## Cavia porcellus UGP2 – UTP--glucose-1-phosphate uridylyltransferase

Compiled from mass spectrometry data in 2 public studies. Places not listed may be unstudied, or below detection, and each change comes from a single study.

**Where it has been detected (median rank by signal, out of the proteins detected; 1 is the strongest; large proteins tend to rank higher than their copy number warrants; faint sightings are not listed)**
- choroid [#440 of 6700 (1 study)]
- sclera [#520 of 6100 (1 study)]
- retina [#660 of 6600 (1 study)]
- cochlea [#420 of 1300 (1 study)]